Lipid species in blood plasma of adult male FVB/N mice (1 to 248 of 497)

Blood was drawn by cardiac puncture under anaesthesia from sedentary adult male FVB/N mice that served as controls in a swim-training study. Plasma was prepared from EDTA-treated blood. Lipids were measured by targeted reversed-phase LC-MS/MS in positive ion mode.

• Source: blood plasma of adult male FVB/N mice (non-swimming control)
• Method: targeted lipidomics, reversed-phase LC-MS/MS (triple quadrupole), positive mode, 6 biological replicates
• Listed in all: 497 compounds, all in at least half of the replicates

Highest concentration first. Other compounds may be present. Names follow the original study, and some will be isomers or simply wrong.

rank,compound
1,CE 18:2
2,Cholesterol
3,CE 20:4
4,PC 16:0_18:2
5,LPC 16:0
6,PC 18:0_18:2
7,LPC 18:2
8,CE 18:1
9,PC 16:0_18:1
10,PC 16:0_22:6
11,LPC 18:0
12,PC 16:0_20:4
13,TG 16:0_18:1_18:1
14,PI 18:0_20:4
15,TG 16:0_18:1_18:2
16,CE 22:6
17,PC 18:0_20:4
18,PC 18:1_18:2
19,LPC 18:1
20,CE 16:0
21,DG 18:1_18:1
22,LPC 20:4
23,PC 16:0_20:3
24,TG 16:0_18:2_18:2
25,SM 18:1;O2/16:0
26,CE 20:3
27,TG 18:1_18:2_18:2
28,PC 18:0_22:6
29,DG 18:1_18:2
30,LPC 22:6
31,TG 16:0_16:1_18:1
32,SM 18:1;O2/24:1
33,DG 16:0_18:1
34,TG 16:1_18:1_18:2
35,PC 38:5
36,TG 18:1_18:1_18:1
37,PC 18:0_18:1
38,PC 18:2_18:2
39,CE 20:5
40,TG 16:0_16:0_18:1
41,PC 18:0_20:3
42,TG 16:1_18:1_18:1
43,LPE 22:6
44,SM 40:1;O2
45,TG 18:0_18:1_18:1
46,PC 18:1_22:6
47,TG 16:1_16:1_18:1
48,LPC 20:3
49,PC 16:0_16:0
50,LPE 20:4
51,LPE 18:2
52,TG 16:0_18:0_18:1
53,DG 18:0_18:1
54,PC 38:6
55,SM 18:1;O2/24:0
56,PI 16:0_20:4
57,CE 16:1
58,PE P-16:0/22:6
59,TG 16:0_16:0_18:2
60,TG 18:2_18:2_18:2
61,DG 16:0_18:2
62,PC 18:1_18:1
63,PI 18:0_20:3
64,PI 36:2
65,PE 16:0_22:6
66,PE 18:0_20:4
67,TG 18:1_18:1_22:6
68,PC 16:0_18:3
69,DG 16:0_16:0
70,DG 18:2_18:2
71,TG 14:1_16:1_18:0
72,SM 18:2;O2/16:0
73,PC 17:0_18:2
74,LPE 18:0
75,PC 32:1
76,PC 16:1_18:2
77,PC 16:0_20:5
78,LPE 16:0
79,DG 18:0_18:2
80,SM 18:2;O2/22:0
81,TG 18:1_18:1_18:2
82,TG 14:0_16:0_18:2
83,PE 18:0_18:2
84,TG 14:1_18:1_18:1
85,PE P-18:0/22:6
86,TG 18:0_18:2_18:2
87,TG 16:1_17:0_18:1
88,CE 18:3
89,LPC 16:1
90,HexCer 18:1;O2/22:0
91,PC 38:2
92,PC 18:1_20:3
93,PE 16:0_20:4
94,PC 18:0_22:5
95,SM 16:1;O2/24:1
96,PE O-18:0/22:6
97,SM 18:2;O2/24:0
98,PE 16:0_18:2
99,PE 18:0_22:6
100,PE 38:5
101,LPE 18:1
102,DG 18:1_20:4
103,DG 16:1_18:1
104,TG 14:0_16:0_18:1
105,PI 38:5
106,LPC 20:0
107,TG 18:1_18:1_20:4
108,PE P-16:0/20:4
109,PC 16:0_18:0
110,TG 18:0_18:0_18:1
111,Cer 18:1;O2/22:0
112,CE 22:5
113,SM 41:1;O2
114,Cer 18:1;O2/24:0
115,PC O-16:0/20:4
116,DG 18:2_20:4
117,Desmosterol ester 20:4
118,PC 40:8
119,DG 18:1_20:3
120,Cer 18:1;O2/24:1
121,CE 18:0
122,PE O-16:0/22:6
123,SM 36:1;O2
124,CE 17:1
125,HexCer 18:1;O2/24:1
126,PE P-18:0/20:4
127,TG 14:0_16:1_18:1
128,TG 16:0_17:0_18:2
129,SM 17:1;O2/24:1
130,PE P-18:1/22:6
131,TG 18:2_18:2_20:4
132,TG 14:0_18:2_18:2
133,LPC 20:1
134,SM 38:1;O2
135,PE 18:1_22:6
136,PC 38:4
137,PI 18:0_22:6
138,CE 15:0
139,TG 16:0_16:0_18:0
140,PC 16:1_22:6
141,PC 33:2
142,SM 17:1;O2/16:0
143,TG 16:0_16:0_16:0
144,CE 17:0
145,LPC 22:5
146,PC 17:0_20:4
147,PC 16:1_20:4
148,HexCer 18:1;O2/24:0
149,LPC 17:0
150,TG 14:0_16:1_18:2
151,PC O-34:1
152,PE 18:1_18:2
153,TG 16:0_16:1_17:0
154,PC O-16:0/22:6
155,TG 17:0_18:1_18:1
156,DG 18:1_18:3
157,PC O-38:5
158,PE P-20:0/22:6
159,TG 15:0_18:1_18:1
160,PI 16:0/20:3
161,LPC 20:2
162,PC 33:1
163,PC 15-MHDA_18:2
164,PE P-16:0/18:2
165,LPC 20:5
166,PC 20:0_20:4
167,PE O-18:0/20:4
168,Desmosterol ester 22:6
169,TG 14:0_17:0_18:1
170,PC 17:0_18:1
171,SM 18:2;O2/18:0
172,LPC O-16:0
173,SM 39:1;O2
174,PI 18:1/18:2
175,PI 36:1
176,TG 16:1_16:1_16:1
177,DG 16:0_22:6
178,Desmosterol ester 18:2
179,PC P-16:0/20:4
180,PI 18:0_22:5
181,DG 16:0_16:1
182,PE P-18:0/18:2
183,DG 18:0_20:4
184,SM 18:2;O2/23:0
185,PC O-34:2
186,LPC 18:3
187,PC 32:2
188,PE 16:0_18:1
189,TG 16:0_17:0_18:1
190,PC O-40:7
191,PC O-18:0/22:6
192,PC 17:0_22:6
193,PE P-18:1/20:4
194,PI 34:1
195,LPC 15-MHDA or LPC 17:0
196,SM 18:0;O2/16:0
197,LPC 15:0
198,CE 20:2
199,PE P-18:1/18:2
200,CE 22:4
201,TG 15:0_16:0_18:1
202,PI 38:6
203,PC P-16:0/22:6
204,CAR 18:1
205,PE 18:0_18:1
206,PE O-18:0/22:5
207,LPC 17:1
208,HexCer 18:1;O2/16:0
209,SM 18:2;O2/20:0
210,Ubiquinone
211,CE 20:1
212,PC 15-MHDA_20:4
213,SM 34:1;O2
214,CAR 16:0
215,PI 20:0_20:4
216,DG 16:0_20:4
217,PC 38:7
218,PC O-18:0/18:2
219,PE P-20:0/20:4
220,LPI 20:4
221,PE P-18:0/22:5
222,Desmosterol ester 20:5
223,PC 18:0_22:4
224,PE 18:0_20:3
225,PE 18:1_18:1
226,PC 17:1_18:2
227,PC O-18:0/20:4
228,PC P-16:0/18:2
229,PC P-38:5
230,PE P-16:0/22:5
231,PC 15:0_20:4
232,PC 40:7
233,PC O-16:0/16:0
234,LPC 24:0
235,PE O-38:5
236,PC 15:0_20:3
237,SM 43:1
238,LPC 14:0
239,LPC O-18:1
240,SM 35:1;O2
241,LPC 22:0
242,PE 18:0_22:5
243,HexCer 18:1;O2/20:0
244,PE 16:0_20:3
245,PE P-16:0/18:1
246,PC 15:0_22:6
247,PI 37:4
248,LPC O-18:0

Cholesteryl linoleate (CE 18:2), free cholesterol and cholesteryl arachidonate rank highest, consistent with lipoprotein-rich plasma. PC 16:0_18:2 and lysophosphatidylcholines such as LPC 16:0 and LPC 18:2 are also abundant, as is typical for mouse plasma.